Metabolites measured in Synechococcus elongatus PCC 11802 cells

PCC 11802 is a fast-growing cyanobacterial strain closely related to Synechococcus elongatus PCC 11801, studied as a potential host for photosynthetic production. Cells were grown photoautotrophically in shake flasks under continuous light, collected during exponential growth, quenched with methanol and extracted by a methanol–chloroform–water method. Each extract was mixed with a uniformly carbon-13-labelled PCC 11801 extract and analysed by negative-mode LC–MS, so every metabolite is quantified relative to its labelled counterpart.

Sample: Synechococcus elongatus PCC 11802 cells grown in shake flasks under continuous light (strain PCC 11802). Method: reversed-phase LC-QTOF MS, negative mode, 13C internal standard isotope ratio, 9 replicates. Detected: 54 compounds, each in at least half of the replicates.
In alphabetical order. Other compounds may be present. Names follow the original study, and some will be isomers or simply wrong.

Molecule,Found in
2-Aminoadipic acid,9/9
3-Aminoisobutyric acid,9/9
3-Phosphoglyceric acid,9/9
ADP,9/9
ADP-glucose,9/9
"ADP-ribose 1'',2''-cyclic phosphate",9/9
AMP,9/9
Aspartic acid,9/9
ATP,9/9
CDP,9/9
Citric acid,9/9
CMP,9/9
dTDP-rhamnose,9/9
dTMP,9/9
"Fructose 1,6-bisphosphate",9/9
Fructose 6-phosphate,9/9
gamma-Glutamylalanine,9/9
gamma-Glutamylisoleucine,9/9
gamma-Glutamylleucine,9/9
gamma-Glutamylmethionine,9/9
gamma-Glutamylphenylalanine,9/9
gamma-Glutamyltryptophan,9/9
gamma-Glutamyltyrosine,9/9
gamma-Glutamylvaline,9/9
GDP,9/9
GDP-fucose,9/9
GDP-mannose,9/9
Glucose 6-phosphate,9/9
Glutamic acid,9/9
Glutamine,9/9
Glutamyl-glutamic acid,9/9
Glutathione disulfide,9/9
Glycerol 3-phosphate,9/9
GMP,9/9
GTP,9/9
IMP,9/9
N-Acetylglucosamine 6-phosphate or 6-Phosphogluconic acid,9/9
N-Acetylglutamic acid,9/9
NADP+,9/9
Phosphoenolpyruvic acid,9/9
Pyroglutamic acid,9/9
"Ribulose 1,5-bisphosphate",9/9
"Sedoheptulose 1,7-bisphosphate",9/9
Sedoheptulose 7-phosphate,9/9
Succinic acid,9/9
Sucrose,9/9
Sucrose 6-phosphate,9/9
UDP,9/9
UDP-glucose,9/9
UDP-glucuronic acid,9/9
UDP-N-acetylglucosamine,9/9
UDP-xylose,9/9
UMP,9/9
XMP,6/9

Carbon-fixation and sugar-phosphate intermediates are measured alongside adenine, guanine, cytosine and uridine nucleotides, UDP- and GDP-linked sugars, glutamate, glutamine and oxidised glutathione. Because the labelled standard comes from the sister strain, a compound absent or very scarce in that strain would be hard to quantify here. The feature labelled N-acetylglucosamine 6-phosphate or 6-phosphogluconic acid is an unresolved assignment.